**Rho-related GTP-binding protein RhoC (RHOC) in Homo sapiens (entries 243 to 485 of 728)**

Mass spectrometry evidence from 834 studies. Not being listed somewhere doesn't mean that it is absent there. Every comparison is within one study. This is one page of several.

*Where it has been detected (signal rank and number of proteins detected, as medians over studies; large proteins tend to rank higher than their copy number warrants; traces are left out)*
- urine	#750 of 1500 (2 studies, 120 to 1400)
- SK-N-BE(2) cells	#1700 of 7600 (1 study)
- SU.86.86 cells	#1800 of 7900 (1 study)
- Huh1 cells	#1500 of 5900 (2 studies, 1300 to 1800)
- BJ-5ta cells	#1600 of 6400 (1 study)
- olfactory neuroepithelial cells	#1100 of 2900 (1 study)
- glioblastoma stem cells	#1100 of 2900 (2 studies, 880 to 1300)
- iPSC-derived neurons	#1700 of 6900 (5 studies, 630 to 4300)
- pericytes (Homo sapiens with Human immunodeficiency virus 1 with Severe acute respiratory syndrome coronavirus 2)	#1700 of 6500 (1 study)
- Calu-3 cells (Homo sapiens with Severe acute respiratory syndrome coronavirus 2)	#1800 of 7400 (4 studies, 1300 to 3900)
- H1792 cells	#1100 of 2900 (1 study)
- granulosa cells	#1300 of 4200 (2 studies, 1200 to 1500)
- cardiac fibroblasts	#1000 of 2400 (1 study)
- HFFF-TERT fibroblasts (Homo sapiens with Vaccinia virus)	#1700 of 6900 (2 studies, 1100 to 2400)
- SCC-25 cells	#1200 of 3300 (1 study)
- liver spheroids	#800 of 1500 (1 study)
- liver metastasis	#1800 of 7000 (1 study)
- SaOS-2 cells	#1800 of 7000 (1 study)
- Tig120 fibroblasts	#1200 of 3500 (1 study)
- HepG2 cells	#1700 of 6200 (13 studies, middle half 1000 to 2100)
- neural progenitor cells	#1800 of 7500 (2 studies, 510 to 3200)
- THP-1 cells (Homo sapiens with Mycobacterium marinum)	#1200 of 3100 (1 study)
- PC-3 cells	#1700 of 6400 (3 studies, 400 to 2000)
- PANC-1 and stellate cell co-culture	#1000 of 2200 (1 study)
- RPTEC/TERT1 cells	#1400 of 4000 (1 study)
- lymph node	#970 of 2000 (1 study)
- LNCaP cells	#1800 of 6500 (4 studies, 1000 to 2100)
- colon	#1500 of 4600 (2 studies, 730 to 2200)
- glioblastoma cells	#1200 of 3200 (5 studies, 370 to 3000)
- glomeruli	#1400 of 4000 (2 studies, 1300 to 1500)
- WI-38 cells	#1100 of 2500 (1 study)
- SUM159PT cells	#1600 of 5600 (5 studies, 370 to 3400)
- U251 cells	#1300 of 3600 (1 study)
- A549 cells	#1800 of 6300 (21 studies, middle half 970 to 2300)
- pericytes (Homo sapiens with Severe acute respiratory syndrome coronavirus 2)	#1800 of 6500 (1 study)
- tumor-associated macrophages	#1500 of 4700 (2 studies, 1200 to 1800)
- pericytes	#1800 of 6500 (1 study)
- RT-112 cells	#1100 of 2600 (2 studies, 480 to 1800)
- SK-MEL-147 cells	#2000 of 8000 (1 study)
- ileum	#1400 of 3500 (1 study)
- cultured cancer cells	#2100 of 8300 (1 study)
- OKF6/TERT1 cells	#1500 of 4100 (1 study)
- MV4-11 cells	#2100 of 8400 (2 studies, 930 to 3300)
- diffuse intrinsic pontine glioma cells	#820 of 1200 (1 study)
- patient-derived tumoroids	#1900 of 6600 (1 study)
- DLD-1 cells	#2100 of 7800 (4 studies, 380 to 2500)
- astrocytes (Homo sapiens with Severe acute respiratory syndrome coronavirus 2)	#1800 of 5600 (1 study)
- HMC3 cells	#2100 of 8200 (1 study)
- chronic lymphocytic leukemia cells	#1400 of 3600 (2 studies, 980 to 1900)
- UPMM3 cells	#1300 of 3200 (1 study)
- WM239A cells	#2000 of 7200 (1 study)
- astrocytes (Homo sapiens with Human immunodeficiency virus 1 with Severe acute respiratory syndrome coronavirus 2)	#1800 of 5600 (1 study)
- tear fluid	#1300 of 3000 (3 studies, 350 to 1400)
- IMR-90 cells	#2100 of 7500 (1 study)
- blood platelets	#1200 of 2600 (2 studies, 780 to 1700)
- NUGC cells	#1200 of 2200 (1 study)
- kidney	#1300 of 2800 (2 studies, 1200 to 1400)
- Hs 766T cells	#1100 of 2100 (1 study)
- MNT-1 cells	#1900 of 5800 (2 studies, 1400 to 2300)
- RKO cells	#1900 of 5900 (5 studies, 880 to 2700)
- colon mucosa	#1400 of 3100 (2 studies, 1300 to 1500)
- Caco-2 cells	#1600 of 4000 (4 studies, 140 to 4200)
- WPMY-1 cells	#1400 of 3100 (1 study)
- valve interstitial cells	#2200 of 7600 (1 study)
- ARPE-19 cells	#2000 of 6600 (2 studies, 130 to 3900)
- OV81.2 cells	#2100 of 7200 (1 study)
- intestine	#1200 of 2200 (1 study)
- brain organoids (Homo sapiens with Oropouche virus)	#1800 of 5200 (1 study)
- left ventricle myocardium	#1300 of 2700 (1 study)
- myocardium	#2000 of 6000 (1 study)
- LP-1 cells	#2300 of 8100 (1 study)
- HSC-6 cells	#1500 of 3200 (1 study)
- lymphoma cell lines	#2400 of 9100 (1 study)
- testis	#1100 of 2000 (1 study)
- Ishikawa cells	#2100 of 6800 (1 study)
- T cells	#1500 of 3600 (2 studies, 420 to 2700)
- C3A cells	#1500 of 3400 (1 study)
- pancreatic tumor	#2400 of 8200 (2 studies, 2300 to 2400)
- monocyte-derived macrophages	#2000 of 5700 (6 studies, 980 to 3600)
- pancreatic cancer cells	#2200 of 7000 (2 studies, 890 to 3500)
- HEK293 Flp-In cells	#2400 of 8400 (1 study)
- KMS-34 cells	#1800 of 4700 (1 study)
- differentiated neural progenitor cells	#2000 of 5900 (1 study)
- cortical plate	#1300 of 2600 (1 study)
- colon goblet cells	#2200 of 6800 (1 study)
- lentoid bodies	#2500 of 8700 (1 study)
- HFE145 cells	#1300 of 2400 (1 study)
- UPMM2 cells	#1500 of 3000 (1 study)
- transplanted colon organoids	#2200 of 6700 (1 study)
- perirhinal cortex	#1900 of 4900 (1 study)
- muscle-tendon tissue	#1500 of 3000 (1 study)
- primary hepatocytes	#1900 of 4900 (3 studies, 550 to 2800)
- ACH-3P cells	#1400 of 2600 (1 study)
- BT-474 cells	#2100 of 5800 (4 studies, 330 to 3800)
- epidermal keratinocytes	#1500 of 2900 (3 studies, 140 to 2300)
- OECM-1 cells	#2200 of 6700 (1 study)
- DKFZ-BT66 cells	#2100 of 5700 (1 study)
- SW480 cells	#2300 of 7200 (4 studies, 300 to 4700)
- NUGC-4 cells	#1300 of 2300 (1 study)
- BLM cells	#2400 of 7700 (1 study)
- LS180 cells	#2900 of 11000 (1 study)
- kidney organoids	#1800 of 4200 (1 study)
- liver	#1900 of 4800 (14 studies, middle half 1400 to 2700)
- iPSC-derived cardiomyocytes	#2200 of 6000 (5 studies, 1200 to 3200)
- brainstem organoids	#1500 of 3000 (1 study)
- LM2 cells	#2400 of 7100 (1 study)
- colon organoids	#2000 of 4800 (2 studies, 390 to 3500)
- tumor	#2200 of 6200 (1 study)
- retina	#1800 of 4100 (2 studies, 210 to 3400)
- decidua	#1200 of 1900 (1 study)
- aortic endothelial cells	#1700 of 3700 (1 study)
- MRC-5 cells	#1700 of 3500 (3 studies, 170 to 3300)
- HEK293 cells	#2400 of 6700 (26 studies, middle half 970 to 3000)
- meninges	#1400 of 2400 (1 study)
- skin	#1700 of 3400 (4 studies, 260 to 2400)
- 92-1 cells	#1600 of 2900 (1 study)
- right ventricle myocardium	#1500 of 2600 (1 study)
- OPM-2 cells	#2700 of 8100 (1 study)
- high-grade glioma	#1700 of 3500 (2 studies, 840 to 2600)
- A2780 cells	#2600 of 7600 (2 studies, 1800 to 3400)
- colon cancer cells	#2300 of 6100 (1 study)
- alveolar type 2 epithelial cells	#1500 of 2600 (1 study)
- iris	#1600 of 2800 (1 study)
- macrophages	#1900 of 3900 (1 study)
- induced pluripotent stem cells	#2700 of 7800 (8 studies, middle half 630 to 2800)
- MDA-MB-468 cells	#2400 of 6200 (4 studies, 1100 to 3500)
- breast	#2000 of 4200 (2 studies, 570 to 3400)
- UPMD2 cells	#1700 of 3200 (1 study)
- CD4+ T cells	#2100 of 4900 (2 studies, 830 to 3400)
- pancreatic neuroendocrine neoplasm	#2600 of 7000 (1 study)
- cerebral organoids	#2600 of 6800 (3 studies, 2200 to 4700)
- HepAD38 cells	#2100 of 4400 (1 study)
- BE(2)-C cells	#1800 of 3500 (1 study)
- OE33 cells	#2300 of 5500 (1 study)
- craniopharyngioma	#2300 of 5300 (1 study)
- MKN cells	#1500 of 2200 (1 study)
- LX-2 cells	#2700 of 7300 (2 studies, 560 to 4800)
- SK-N-SH cells (Homo sapiens with West Nile virus)	#1800 of 3200 (1 study)
- MKN45 cells	#1600 of 2400 (1 study)
- prostate cancer cells	#2900 of 8400 (2 studies, 2600 to 3200)
- OCI-AML3 cells	#1700 of 2900 (1 study)
- embryoid bodies	#2700 of 7200 (1 study)
- gastric cancer cell lines	#2800 of 7500 (1 study)
- pancreatic duct-like organoids	#2300 of 5000 (2 studies, 2200 to 2400)
- A549 cells (Homo sapiens with Human adenovirus C serotype 5)	#2400 of 5600 (1 study)
- AMO-1 cells	#1700 of 2600 (1 study)
- bladder cancer cell lines	#2300 of 4900 (1 study)
- melanoma	#2600 of 6100 (2 studies, 1100 to 4000)
- VL-17A cells	#2600 of 6100 (1 study)
- bone marrow mesenchymal stromal cells	#2500 of 5800 (1 study)
- CA1 region of hippocampus	#2400 of 5300 (1 study)
- SH-SY5Y cells	#2900 of 7500 (9 studies, middle half 1600 to 3500)
- synovial fibroblasts	#2600 of 6000 (1 study)
- HPAC cells	#2100 of 4100 (2 studies, 980 to 3300)
- SK-N-SH cells (Homo sapiens with Japanese encephalitis virus)	#1900 of 3200 (1 study)
- dorsolateral prefrontal cortex	#1800 of 2800 (1 study)
- luminal progenitor cells	#2600 of 5800 (1 study)
- Calu-3 cells	#2900 of 7400 (2 studies, 2200 to 3700)
- trophoblast stem cells	#2200 of 4400 (1 study)
- OV231 cells	#2900 of 7200 (1 study)
- aortic smooth muscle cells	#2500 of 5300 (1 study)
- JSQ-3 cells	#2000 of 3300 (1 study)
- BEAS-2B cells	#2500 of 5100 (2 studies, 600 to 4400)
- cartilage chondrocytes	#1900 of 3100 (1 study)
- KCNR cells	#3300 of 8700 (1 study)
- cortical organoids	#2500 of 4900 (1 study)
- pancreatic stroma	#2600 of 5300 (1 study)
- SK-N-SH cells	#2000 of 3300 (1 study)
- fibroblastic foci	#1800 of 2700 (1 study)
- SK-BR-3 cells	#2400 of 4400 (2 studies, 960 to 3700)
- MelJuso cells	#2100 of 3400 (1 study)
- iPSC-derived podocytes	#2100 of 3400 (1 study)
- hippocampus	#2300 of 4200 (3 studies, 2000 to 2800)
- entorhinal cortex	#2500 of 4800 (1 study)
- OCI-AML2 cells	#1900 of 2700 (1 study)
- MAST109 cells	#3400 of 8700 (1 study)
- cerebral cortex	#2700 of 5600 (1 study)
- bone marrow plasma cells	#1900 of 2800 (1 study)
- Mast97 cells	#3400 of 8700 (1 study)
- skin-derived mast cells	#2300 of 4100 (1 study)
- kidney tubular epithelial cells	#3500 of 9200 (1 study)
- hepatic progenitor cells	#2100 of 3400 (1 study)
- HCT116 cells	#2900 of 6300 (17 studies, middle half 1800 to 3400)
- OVCAR-3 cells	#3100 of 7300 (1 study)
- osteoblasts	#3100 of 7100 (1 study)
- A549-ACE2 cells (Homo sapiens with Severe acute respiratory syndrome-related coronavirus)	#2600 of 4800 (1 study)
- monocytes	#2300 of 3900 (1 study)
- hepatocyte-like cells	#2200 of 3300 (1 study)
- BeWo b30 cells	#2400 of 4000 (1 study)
- induced neurons	#3200 of 7000 (4 studies, 320 to 5000)
- PSN1 cells	#3700 of 8900 (1 study)
- KYSE-270 cells	#3600 of 8300 (1 study)
- THP-1 cells (Homo sapiens with Semliki Forest virus)	#2800 of 4900 (1 study)
- AC16 cells	#3200 of 6500 (2 studies, 2300 to 4100)
- LS1034 cells	#3500 of 7900 (1 study)
- ovarian carcinoma	#2700 of 4400 (1 study)
- SK-MEL-239 cells	#2800 of 4700 (1 study)
- A375R cells	#3000 of 5600 (1 study)
- HAP1 cells	#3400 of 7100 (5 studies, 2300 to 4300)
- cancer-associated fibroblasts	#3300 of 6400 (1 study)
- SK-MEL-28 cells	#3500 of 7000 (2 studies, 1700 to 5300)
- neural stem cells	#3900 of 8400 (2 studies, 1400 to 6400)
- N/TERT-1 keratinocytes	#3500 of 6900 (1 study)
- GP2d cells	#3400 of 6200 (1 study)
- K029A cells	#3500 of 6600 (1 study)
- nasal epithelium ALI culture	#2800 of 4300 (1 study)
- ovarian tumor	#3700 of 7300 (3 studies, 2200 to 5600)
- nasal epithelium ALI culture (Homo sapiens with Severe acute respiratory syndrome coronavirus 2)	#2900 of 4300 (1 study)
- cancer cell lines	#3600 of 6900 (2 studies, 3200 to 4000)
- iPS cells	#2900 of 4300 (3 studies, 660 to 3100)
- MRC-5 cells (Homo sapiens with Simian adenovirus Y25 with Severe acute respiratory syndrome coronavirus 2)	#3400 of 5900 (1 study)
- Huh7 cells (Homo sapiens with Severe acute respiratory syndrome coronavirus 2)	#3400 of 5900 (2 studies, 2300 to 4500)
- Kasumi-1 cells	#3000 of 4500 (1 study)
- organotypic epidermis	#3700 of 6700 (1 study)
- pancreas	#3600 of 6400 (2 studies, 3300 to 3800)
- A549-hACE2 cells	#3700 of 6700 (1 study)
- NT2-D1 cells	#3200 of 5000 (1 study)
- double-positive cells	#3500 of 5800 (1 study)
- A549-hACE2 cells (Homo sapiens with Severe acute respiratory syndrome coronavirus 2)	#3800 of 6700 (1 study)
- skin tumor	#3700 of 6500 (1 study)
- embryonic stem cells	#4500 of 9300 (2 studies, 2800 to 6100)
- peripheral blood leukemia cells	#3500 of 5700 (2 studies)
- Caco-2 cells (Homo sapiens with Severe acute respiratory syndrome coronavirus 2)	#3700 of 6300 (2 studies, 3200 to 4100)
- H4 cells	#3400 of 5100 (1 study)
- TT cells	#4200 of 8100 (1 study)
- prefrontal cortex	#4400 of 8500 (1 study)
- SW1463 cells	#4400 of 8600 (1 study)
- AsPC-1 cells	#3900 of 6700 (1 study)
- T-ALL cells	#4200 of 7500 (1 study)
- SW620 cells	#4300 of 7900 (1 study)
- MDA-MB-231-LM2 cells	#3600 of 5600 (1 study)
- kidney tubules	#3400 of 5000 (1 study)
- iPSC-derived dopaminergic neurons	#4600 of 8800 (1 study)
- SNU-423 cells	#4100 of 6600 (1 study)
- neurons	#3900 of 5800 (1 study)
- Panc 10.05 cells	#3800 of 5500 (1 study)
- iPSC-derived astrocytes (Homo sapiens with JC polyomavirus)	#4700 of 7600 (1 study)
- iPSC-derived retinal pigment epithelium	#4800 of 7600 (1 study)
- THP-1 macrophages (Homo sapiens with Vaccinia virus)	#4700 of 7200 (1 study)
- metastatic pancreatic ductal adenocarcinoma tumor	#4700 of 7000 (1 study)
- 293T cells	#4900 of 7600 (1 study)
- SNU-C5 cells	#5100 of 8000 (1 study)
- SNU-C5 cells (Homo sapiens with Escherichia coli)	#5500 of 9100 (1 study)